== NFYC4 Nuclear transcription factor Y subunit C-4, Arabidopsis thaliana ==

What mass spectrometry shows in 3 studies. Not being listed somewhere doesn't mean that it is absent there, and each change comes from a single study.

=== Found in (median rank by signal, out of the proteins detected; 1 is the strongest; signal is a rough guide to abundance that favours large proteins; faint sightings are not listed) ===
• whole plant	no. 3000 of 8500 (2 studies, 1700 to 4400)
• leaf epidermis (Arabidopsis thaliana with Fusarium graminearum)	no. 2000 of 3600 (1 study)
• leaf epidermis	no. 2200 of 3700 (1 study)

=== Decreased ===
• nitrogen starvation vs control with nitrogen, in atg8 nine-gene mutant — Arabidopsis thaliana plants — 1.7x (n=4)